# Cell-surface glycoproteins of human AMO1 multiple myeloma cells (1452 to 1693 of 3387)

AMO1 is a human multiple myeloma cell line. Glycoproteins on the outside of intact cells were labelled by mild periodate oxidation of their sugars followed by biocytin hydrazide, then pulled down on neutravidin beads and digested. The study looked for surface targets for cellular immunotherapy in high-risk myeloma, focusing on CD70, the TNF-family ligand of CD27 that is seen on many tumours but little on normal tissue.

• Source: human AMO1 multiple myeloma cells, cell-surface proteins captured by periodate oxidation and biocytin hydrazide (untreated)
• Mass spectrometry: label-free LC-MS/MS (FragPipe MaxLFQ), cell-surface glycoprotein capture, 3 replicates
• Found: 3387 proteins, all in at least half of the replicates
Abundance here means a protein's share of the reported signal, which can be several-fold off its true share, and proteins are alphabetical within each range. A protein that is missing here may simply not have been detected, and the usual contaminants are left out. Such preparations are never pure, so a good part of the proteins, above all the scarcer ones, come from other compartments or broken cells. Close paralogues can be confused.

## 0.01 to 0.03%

| gene | accession | name | annotated in |
| --- | --- | --- | --- |
| AAR2 | Q9Y312 | Protein AAR2 homolog |  |
| ABCD3 | P28288 | ATP-binding cassette sub-family D member 3 | peroxisome |
| ACAP1 | Q15027 | Arf-GAP with coiled-coil, ANK repeat and PH domain-containing protein 1 | recycling endosome membrane |
| ACIN1 | Q9UKV3 | Apoptotic chromatin condensation inducer in the nucleus | nucleus and nucleoplasm |
| ADD3 | Q9UEY8 | Gamma-adducin | cytoplasm and cytoskeleton |
| ADNP | Q9H2P0 | Activity-dependent neuroprotector homeobox protein | nucleus and chromosome |
| AHCTF1 | Q8WYP5 | Protein ELYS | cytoplasm and nucleus |
| AKAP13 | Q12802 | A-kinase anchor protein 13 | cytoplasm and cytosol |
| ALDH16A1 | Q8IZ83 | Aldehyde dehydrogenase family 16 member A1 |  |
| ALDOC | P09972 | Fructose-bisphosphate aldolase C |  |
| ALG10 | Q5BKT4 | Dol-P-Glc:Glc(2)Man(9)GlcNAc(2)-PP-Dol alpha-1,2-glucosyltransferase | endoplasmic reticulum |
| ALYREF | Q86V81 | THO complex subunit 4 | nucleus and cytoplasm |
| ANP32E | Q9BTT0 | Acidic leucine-rich nuclear phosphoprotein 32 family member E | cytoplasm and nucleus |
| AP3S1 | Q92572 | AP-3 complex subunit sigma-1 | Golgi and cytoplasmic vesicle membrane |
| AQR | O60306 | RNA helicase aquarius | nucleus and nucleoplasm |
| ARMC10 | Q8N2F6 | Armadillo repeat-containing protein 10 | endoplasmic reticulum and mitochondrion |
| ASCC3 | Q8N3C0 | Activating signal cointegrator 1 complex subunit 3 | nucleus and cytoplasm |
| ATG4B | Q9Y4P1 | Cysteine protease ATG4B | cytoplasm and cytosol |
| ATP1B1 | P05026 | Sodium/potassium-transporting ATPase subunit beta-1 | cell membrane and apical cell membrane |
| ATP8A1 | Q9Y2Q0 | Phospholipid-transporting ATPase IA | cytoplasmic vesicle and secretory vesicle |
| B4GALT1 | P15291 | Beta-1,4-galactosyltransferase 1 | Golgi and cell membrane |
| BCLAF1 | Q9NYF8 | Bcl-2-associated transcription factor 1 | cytoplasm and nucleus |
| BOP1 | Q14137 | Ribosome biogenesis protein BOP1 | nucleus and nucleolus |
| CAPN1 | P07384 | Calpain-1 catalytic subunit | cytoplasm and cell membrane |
| CAPZA1 | P52907 | F-actin-capping protein subunit alpha-1 | cytoplasm and cytoskeleton |
| CASP8 | Q14790 | Caspase-8 | cytoplasm and nucleus |
| CDC27 | P30260 | Cell division cycle protein 27 homolog | nucleus and cytoplasm |
| CDC37 | Q16543 | Hsp90 co-chaperone Cdc37 | cytoplasm |
| CDK1 | P06493 | Cyclin-dependent kinase 1 | nucleus and cytoplasm |
| CDK11B | P21127 | Cyclin-dependent kinase 11B | cytoplasm and nucleus |
| CDS2 | O95674 | Phosphatidate cytidylyltransferase 2 | endoplasmic reticulum |
| CERS6 | Q6ZMG9 | Ceramide synthase 6 | endoplasmic reticulum |
| CHERP | Q8IWX8 | Calcium homeostasis endoplasmic reticulum protein | cytoplasm and perinuclear region |
| CISD2 | Q8N5K1 | CDGSH iron-sulfur domain-containing protein 2 | endoplasmic reticulum and mitochondrion |
| CLIC4 | Q9Y696 | Chloride intracellular channel protein 4 | cytoplasm and cytoskeleton |
| CNTNAP1 | P78357 | Contactin-associated protein 1 | membrane and cell junction |
| COPG2 | Q9UBF2 | Coatomer subunit gamma-2 | cytoplasm and cytosol |
| COPS4 | Q9BT78 | COP9 signalosome complex subunit 4 | cytoplasm and nucleus |
| COQ8A | Q8NI60 | Atypical kinase COQ8A, mitochondrial | mitochondrion |
| CSK | P41240 | Tyrosine-protein kinase CSK | cytoplasm and cell membrane |
| CUL5 | Q93034 | Cullin-5 | nucleus |
| DAP3 | P51398 | Small ribosomal subunit protein mS29 | mitochondrion |
| DAZAP1 | Q96EP5 | DAZ-associated protein 1 | cytoplasm and nucleus |
| DDB1 | Q16531 | DNA damage-binding protein 1 | cytoplasm and nucleus |
| DDX23 | Q9BUQ8 | Probable ATP-dependent RNA helicase DDX23 | nucleus and chromosome |
| DDX41 | Q9UJV9 | Probable ATP-dependent RNA helicase DDX41 | nucleus and cytoplasm |
| DDX54 | Q8TDD1 | ATP-dependent RNA helicase DDX54 | nucleus and nucleolus |
| DECR1 | Q16698 | 2,4-dienoyl-CoA reductase [(3E)-enoyl-CoA-producing], mitochondrial | mitochondrion |
| DHRS7 | Q9Y394 | Dehydrogenase/reductase SDR family member 7 | endoplasmic reticulum |
| DHRS7B | Q6IAN0 | Dehydrogenase/reductase SDR family member 7B | endoplasmic reticulum |
| DHX30 | Q7L2E3 | ATP-dependent RNA helicase DHX30 | cytoplasm and mitochondrion |
| DNAAF5 | Q86Y56 | Dynein axonemal assembly factor 5 | cytoplasm and dynein axonemal particle |
| DNAJA1 | P31689 | DnaJ homolog subfamily A member 1 | membrane and cytoplasm |
| DNAJC10 | Q8IXB1 | DnaJ homolog subfamily C member 10 | endoplasmic reticulum |
| DNAJC11 | Q9NVH1 | DnaJ homolog subfamily C member 11 | mitochondrion |
| DOCK10 | Q96BY6 | Dedicator of cytokinesis protein 10 | nucleus and cytoplasm |
| DOLPP1 | Q86YN1 | Dolichyldiphosphatase 1 | endoplasmic reticulum |
| DPY19L1 | Q2PZI1 | Protein C-mannosyl-transferase DPY19L1 | endoplasmic reticulum |
| DYNLL1 | P63167 | Dynein light chain 1, cytoplasmic | cytoplasm and cytoskeleton |
| ECHS1 | P30084 | Enoyl-CoA hydratase, mitochondrial | mitochondrion |
| EDC4 | Q6P2E9 | Enhancer of mRNA-decapping protein 4 | cytoplasm and p-body |
| EDEM3 | Q9BZQ6 | ER degradation-enhancing alpha-mannosidase-like protein 3 | endoplasmic reticulum |
| EIF2B2 | P49770 | Translation initiation factor eIF2B subunit beta | cytoplasm and cytosol |
| EIF2S1 | P05198 | Eukaryotic translation initiation factor 2 subunit 1 | cytoplasm and stress granule |
| EIF3J | O75822 | Eukaryotic translation initiation factor 3 subunit J | cytoplasm |
| EIF4B | P23588 | Eukaryotic translation initiation factor 4B |  |
| ELP3 | Q9H9T3 | Elongator complex protein 3 | cytoplasm and nucleus |
| ENPP1 | P22413 | Ectonucleotide pyrophosphatase/phosphodiesterase family member 1 | cell membrane and basolateral cell membrane |
| EPHB2 | P29323 | Ephrin type-B receptor 2 | cell membrane and cell projection |
| ERMP1 | Q7Z2K6 | Endoplasmic reticulum metallopeptidase 1 | endoplasmic reticulum |
| ETFB | P38117 | Electron transfer flavoprotein subunit beta | mitochondrion |
| ETFDH | Q16134 | Electron transfer flavoprotein-ubiquinone oxidoreductase, mitochondrial | mitochondrion |
| FASTKD1 | Q53R41 | FAST kinase domain-containing protein 1, mitochondrial | mitochondrion |
| FASTKD2 | Q9NYY8 | FAST kinase domain-containing protein 2, mitochondrial | mitochondrion |
| FDPS | P14324 | Farnesyl pyrophosphate synthase | cytoplasm |
| FLAD1 | Q8NFF5 | FAD synthase | mitochondrion and cytoplasm |
| FOXRED1 | Q96CU9 | FAD-dependent oxidoreductase domain-containing protein 1 | mitochondrion |
| GATAD2B | Q8WXI9 | Transcriptional repressor p66-beta | nucleus and chromosome |
| GNA13 | Q14344 | Guanine nucleotide-binding protein subunit alpha-13 | cell membrane and melanosome |
| GOLPH3 | Q9H4A6 | Golgi phosphoprotein 3 | Golgi and mitochondrion |
| GOLPH3L | Q9H4A5 | Golgi phosphoprotein 3-like | Golgi |
| GPX1 | P07203 | Glutathione peroxidase 1 | cytoplasm and mitochondrion |
| GSTK1 | Q9Y2Q3 | Glutathione S-transferase kappa 1 | peroxisome |
| GTF3C3 | Q9Y5Q9 | General transcription factor 3C polypeptide 3 | nucleus |
| HIBCH | Q6NVY1 | 3-hydroxyisobutyryl-CoA hydrolase, mitochondrial | mitochondrion |
| HLTF | Q14527 | Helicase-like transcription factor | cytoplasm and nucleus |
| HSPA1A | P0DMV8 | Heat shock 70 kDa protein 1A | cytoplasm and nucleus |
| ICOSLG | O75144 | ICOS ligand | cell membrane |
| IDH2 | P48735 | Isocitrate dehydrogenase [NADP], mitochondrial | mitochondrion |
| IKBIP | Q70UQ0 | Inhibitor of nuclear factor kappa-B kinase-interacting protein | endoplasmic reticulum |
| IL21R | Q9HBE5 | Interleukin-21 receptor | membrane |
| IMP3 | Q9NV31 | U3 small nucleolar ribonucleoprotein protein IMP3 | nucleus and nucleolus |
| INTS2 | Q9H0H0 | Integrator complex subunit 2 | nucleus and cytoplasm |
| INTS3 | Q68E01 | Integrator complex subunit 3 | nucleus and cytoplasm |
| IRAG2 | Q12912 | Inositol 1,4,5-triphosphate receptor associated 2 | cytoplasm and endoplasmic reticulum |
| ITSN2 | Q9NZM3 | Intersectin-2 | cytoplasm |
| JAK1 | P23458 | Tyrosine-protein kinase JAK1 | endomembrane system |
| KIAA2013 | Q8IYS2 | Uncharacterized protein KIAA2013 | membrane |
| KIF2A | O00139 | Kinesin-like protein KIF2A | cytoplasm and cytoskeleton |
| KPNA2 | P52292 | Importin subunit alpha-1 | cytoplasm and nucleus |
| KRI1 | Q8N9T8 | Protein KRI1 homolog |  |
| LMBRD2 | Q68DH5 | G-protein coupled receptor-associated protein LMBRD2 | cell membrane |
| LRBA | P50851 | Lipopolysaccharide-responsive and beige-like anchor protein | cell membrane and endoplasmic reticulum |
| LRRC8C | Q8TDW0 | Volume-regulated anion channel subunit LRRC8C | cell membrane and endoplasmic reticulum |
| LSR | Q86X29 | Lipolysis-stimulated lipoprotein receptor | cell membrane and cell junction |
| LTN1 | O94822 | E3 ubiquitin-protein ligase listerin | cytoplasm and cytosol |
| LYAR | Q9NX58 | Cell growth-regulating nucleolar protein | nucleus and nucleolus |
| LYN | P07948 | Tyrosine-protein kinase Lyn | cell membrane and nucleus |
| MACF1 | Q9UPN3 | Microtubule-actin cross-linking factor 1, isoforms 1/2/3/4/5 | cytoplasm and cytoskeleton |
| MAT2A | P31153 | S-adenosylmethionine synthase isoform type-2 |  |
| MBD2 | Q9UBB5 | Methyl-CpG-binding domain protein 2 | nucleus and chromosome |
| MCEE | Q96PE7 | Methylmalonyl-CoA epimerase, mitochondrial | mitochondrion |
| MCM2 | P49736 | DNA replication licensing factor MCM2 | nucleus and chromosome |
| MEN1 | O00255 | Menin | nucleus |
| MFN2 | O95140 | Mitofusin-2 | mitochondrion |
| MGAT1 | P26572 | Alpha-1,3-mannosyl-glycoprotein 2-beta-N-acetylglucosaminyltransferase | Golgi and cytoplasm |
| MMS19 | Q96T76 | MMS19 nucleotide excision repair protein homolog | nucleus and cytoplasm |
| MON2 | Q7Z3U7 | Protein MON2 homolog | early endosome membrane |
| MRPL1 | Q9BYD6 | Large ribosomal subunit protein uL1m | mitochondrion |
| MRPL13 | Q9BYD1 | Large ribosomal subunit protein uL13m | mitochondrion |
| MRPL19 | P49406 | Large ribosomal subunit protein bL19m | mitochondrion |
| MRPL23 | Q16540 | Large ribosomal subunit protein uL23m | mitochondrion |
| MRPL24 | Q96A35 | Large ribosomal subunit protein uL24m | mitochondrion |
| MRPS11 | P82912 | Small ribosomal subunit protein uS11m | mitochondrion |
| MRPS21 | P82921 | Small ribosomal subunit protein bS21m | mitochondrion |
| MRPS35 | P82673 | Small ribosomal subunit protein mS35 | mitochondrion |
| MSI2 | Q96DH6 | RNA-binding protein Musashi homolog 2 | cytoplasm |
| MTCH1 | Q9NZJ7 | Mitochondrial carrier homolog 1 | mitochondrion |
| MTHFD1 | P11586 | C-1-tetrahydrofolate synthase, cytoplasmic | cytoplasm |
| MTREX | P42285 | Exosome RNA helicase MTR4 | nucleus and nucleoplasm |
| MYCBP2 | O75592 | E3 ubiquitin-protein ligase MYCBP2 | nucleus and cell projection |
| MYH10 | P35580 | Myosin-10 | cell projection and lamellipodium |
| NAGLU | P54802 | Alpha-N-acetylglucosaminidase | lysosome |
| NARS1 | O43776 | Asparagine--tRNA ligase, cytoplasmic | cytoplasm |
| NCAPD2 | Q15021 | Condensin complex subunit 1 | nucleus and cytoplasm |
| NCKAP1L | P55160 | Nck-associated protein 1-like | cell membrane and cytoplasm |
| NDC1 | Q9BTX1 | Nucleoporin NDC1 | nucleus and nuclear pore complex |
| NDUFB1 | O75438 | NADH dehydrogenase [ubiquinone] 1 beta subcomplex subunit 1 | mitochondrion |
| NOL10 | Q9BSC4 | Nucleolar protein 10 | nucleus and nucleolus |
| NPC1 | O15118 | NPC intracellular cholesterol transporter 1 | late endosome membrane and lysosome |
| NUCB2 | P80303 | Nucleobindin-2 | Golgi and membrane |
| NUDT21 | O43809 | Cleavage and polyadenylation specificity factor subunit 5 | nucleus and cytoplasm |
| NUP205 | Q92621 | Nuclear pore complex protein Nup205 | nucleus and nuclear pore complex |
| OSGEP | Q9NPF4 | tRNA N6-adenosine threonylcarbamoyltransferase | cytoplasm and nucleus |
| PACC1 | Q9H813 | Proton-activated chloride channel | cell membrane |
| PDHX | O00330 | Pyruvate dehydrogenase protein X component, mitochondrial | mitochondrion |
| PEX11B | O96011 | Peroxisomal membrane protein 11B | peroxisome |
| PGD | P52209 | 6-phosphogluconate dehydrogenase, decarboxylating | cytoplasm |
| PLAA | Q9Y263 | Phospholipase A-2-activating protein | nucleus and cytoplasm |
| PML | P29590 | Protein PML | nucleus and nucleoplasm |
| PMPCA | Q10713 | Mitochondrial-processing peptidase subunit alpha | mitochondrion |
| POGZ | Q7Z3K3 | Pogo transposable element with ZNF domain | nucleus and chromosome |
| POLDIP2 | Q9Y2S7 | Polymerase delta-interacting protein 2 | mitochondrion and nucleus |
| POLRMT | O00411 | DNA-directed RNA polymerase, mitochondrial | mitochondrion |
| PPP1CB | P62140 | Serine/threonine-protein phosphatase PP1-beta catalytic subunit | cytoplasm and nucleus |
| PPP1R12A | O14974 | Protein phosphatase 1 regulatory subunit 12A | cytoplasm and cytoskeleton |
| PPP6R1 | Q9UPN7 | Serine/threonine-protein phosphatase 6 regulatory subunit 1 | cytoplasm |
| PRP4K | Q13523 | Serine/threonine-protein kinase PRP4 homolog | nucleus and chromosome |
| PRSS21 | Q9Y6M0 | Testisin | cell membrane |
| PSMA1 | P25786 | Proteasome subunit alpha type-1 | cytoplasm and nucleus |
| PSMA6 | P60900 | Proteasome subunit alpha type-6 | cytoplasm and nucleus |
| PSMD4 | P55036 | 26S proteasome non-ATPase regulatory subunit 4 |  |
| PSME3 | P61289 | Proteasome activator complex subunit 3 | nucleus and cytoplasm |
| PTGES3 | Q15185 | Prostaglandin E synthase 3 | cytoplasm |
| PYGB | P11216 | Glycogen phosphorylase, brain form |  |
| RAB2A | P61019 | Ras-related protein Rab-2A | endoplasmic reticulum and melanosome |
| RAB3GAP1 | Q15042 | Rab3 GTPase-activating protein catalytic subunit | cytoplasm and endoplasmic reticulum |
| RAB5B | P61020 | Ras-related protein Rab-5B | cell membrane and early endosome membrane |
| RASA3 | Q14644 | Ras GTPase-activating protein 3 | cell membrane |
| RCL1 | Q9Y2P8 | RNA 3'-terminal phosphate cyclase-like protein | nucleus and nucleolus |
| RDH14 | Q9HBH5 | Retinol dehydrogenase 14 |  |
| RER1 | O15258 | Protein RER1 | Golgi |
| RHOG | P84095 | Rho-related GTP-binding protein RhoG | cell membrane |
| ROCK1 | Q13464 | Rho-associated protein kinase 1 | cytoplasm and cytoskeleton |
| RPL36 | Q9Y3U8 | Large ribosomal subunit protein eL36 | cytoplasm and cytosol |
| RPS29 | P62273 | Small ribosomal subunit protein uS14 | cytoplasm and cytosol |
| RRS1 | Q15050 | Ribosome biogenesis regulatory protein homolog | nucleus and nucleolus |
| RUSF1 | Q96GQ5 | RUS family member 1 | membrane |
| SCFD1 | Q8WVM8 | Sec1 family domain-containing protein 1 | cytoplasm and endoplasmic reticulum |
| SCRIB | Q14160 | Protein scribble homolog | cell membrane and cell junction |
| SERPINE2 | P07093 | Glia-derived nexin | secreted and extracellular space |
| SF3B5 | Q9BWJ5 | Splicing factor 3B subunit 5 | nucleus |
| SFXN2 | Q96NB2 | Sideroflexin-2 | mitochondrion |
| SIN3A | Q96ST3 | Paired amphipathic helix protein Sin3a | nucleus and nucleolus |
| SIRPA | P78324 | Tyrosine-protein phosphatase non-receptor type substrate 1 | membrane |
| SLC25A15 | Q9Y619 | Mitochondrial ornithine transporter 1 | mitochondrion |
| SLC31A1 | O15431 | High affinity copper uptake protein 1 | cell membrane and early endosome membrane |
| SLC35E1 | Q96K37 | Solute carrier family 35 member E1 | membrane |
| SMPD4 | Q9NXE4 | Sphingomyelin phosphodiesterase 4 | endoplasmic reticulum and Golgi |
| SNRPF | P62306 | Small nuclear ribonucleoprotein F | cytoplasm and cytosol |
| SOD1 | P00441 | Superoxide dismutase [Cu-Zn] | cytoplasm and nucleus |
| SORT1 | Q99523 | Sortilin | Golgi and endosome membrane |
| SP3 | Q02447 | Transcription factor Sp3 | nucleus and pml body |
| SRSF1 | Q07955 | Serine/arginine-rich splicing factor 1 | cytoplasm and nucleus |
| SRSF10 | O75494 | Serine/arginine-rich splicing factor 10 | nucleus and cytoplasm |
| ST13 | P50502 | Hsc70-interacting protein | cytoplasm |
| ST3GAL1 | Q11201 | CMP-N-acetylneuraminate-beta-galactosamide-alpha-2,3-sialyltransferase 1 | Golgi and secreted |
| STEAP3 | Q658P3 | Metalloreductase STEAP3 | endosome membrane |
| STXBP2 | Q15833 | Syntaxin-binding protein 2 |  |
| SUCLA2 | Q9P2R7 | Succinate--CoA ligase [ADP-forming] subunit beta, mitochondrial | mitochondrion |
| SUGP2 | Q8IX01 | SURP and G-patch domain-containing protein 2 | nucleus |
| TFB1M | Q8WVM0 | Dimethyladenosine transferase 1, mitochondrial | mitochondrion |
| TGOLN2 | O43493 | Trans-Golgi network integral membrane protein 2 | cell membrane and Golgi |
| TIMM29 | Q9BSF4 | Mitochondrial import inner membrane translocase subunit Tim29 | mitochondrion |
| TKT | P29401 | Transketolase |  |
| TMC6 | Q7Z403 | Transmembrane channel-like protein 6 | endoplasmic reticulum and Golgi |
| TMC8 | Q8IU68 | Transmembrane channel-like protein 8 | endoplasmic reticulum and Golgi |
| TMED1 | Q13445 | Transmembrane emp24 domain-containing protein 1 | cell membrane and endoplasmic reticulum |
| TMED3 | Q9Y3Q3 | Transmembrane emp24 domain-containing protein 3 | endoplasmic reticulum and Golgi |
| TMEM147 | Q9BVK8 | BOS complex subunit TMEM147 | endoplasmic reticulum and nucleus |
| TMEM154 | Q6P9G4 | Transmembrane protein 154 | membrane |
| TMEM192 | Q8IY95 | Transmembrane protein 192 | lysosome and late endosome |
| TMEM94 | Q12767 | Transmembrane protein 94 | endoplasmic reticulum |
| TMX2 | Q9Y320 | Thioredoxin-related transmembrane protein 2 | endoplasmic reticulum and mitochondrion |
| TMX4 | Q9H1E5 | Thioredoxin-related transmembrane protein 4 | nucleus and endoplasmic reticulum |
| TNS3 | Q68CZ2 | Tensin-3 | cell junction and focal adhesion |
| TOMM20 | Q15388 | Mitochondrial import receptor subunit TOM20 homolog | mitochondrion |
| TPP1 | O14773 | Tripeptidyl-peptidase 1 | lysosome and melanosome |
| TSR1 | Q2NL82 | Pre-rRNA-processing protein TSR1 homolog | nucleus and nucleolus |
| TXNDC11 | Q6PKC3 | Thioredoxin domain-containing protein 11 | endoplasmic reticulum |
| UBA2 | Q9UBT2 | SUMO-activating enzyme subunit 2 | cytoplasm and nucleus |
| UBA5 | Q9GZZ9 | Ubiquitin-like modifier-activating enzyme 5 | cytoplasm and nucleus |
| UBE2J1 | Q9Y385 | Ubiquitin-conjugating enzyme E2 J1 | endoplasmic reticulum |
| UBE3C | Q15386 | Ubiquitin-protein ligase E3C |  |
| UPF2 | Q9HAU5 | Regulator of nonsense transcripts 2 | cytoplasm and perinuclear region |
| UTP11 | Q9Y3A2 | Probable U3 small nucleolar RNA-associated protein 11 | nucleus and nucleolus |
| VAC14 | Q08AM6 | Protein VAC14 homolog | endosome membrane and microsome membrane |
| VIRMA | Q69YN4 | Protein virilizer homolog | nucleus and nucleoplasm |
| VMP1 | Q96GC9 | Vacuole membrane protein 1 | endoplasmic reticulum and cell membrane |
| VPS16 | Q9H269 | Vacuolar protein sorting-associated protein 16 homolog | late endosome membrane and lysosome |
| VPS35 | Q96QK1 | Vacuolar protein sorting-associated protein 35 | cytoplasm and membrane |
| WDR12 | Q9GZL7 | Ribosome biogenesis protein WDR12 | nucleus and nucleolus |
| WDR43 | Q15061 | WD repeat-containing protein 43 | nucleus and nucleolus |
| XAB2 | Q9HCS7 | Pre-mRNA-splicing factor SYF1 | nucleus |
| XPO4 | Q9C0E2 | Exportin-4 | cytoplasm and nucleus |
| YLPM1 | P49750 | YLP motif-containing protein 1 | nucleus |
| YME1L1 | Q96TA2 | ATP-dependent zinc metalloprotease YME1L1 | mitochondrion |
| ZBTB38 | Q8NAP3 | Zinc finger and BTB domain-containing protein 38 | nucleus and chromosome |
| ZC3H18 | Q86VM9 | Zinc finger CCCH domain-containing protein 18 | nucleus |
| ZFR | Q96KR1 | Zinc finger RNA-binding protein | nucleus and cytoplasm |
| ZNF281 | Q9Y2X9 | Zinc finger protein 281 | nucleus |
| ZW10 | O43264 | Centromere/kinetochore protein zw10 homolog | cytoplasm and endoplasmic reticulum |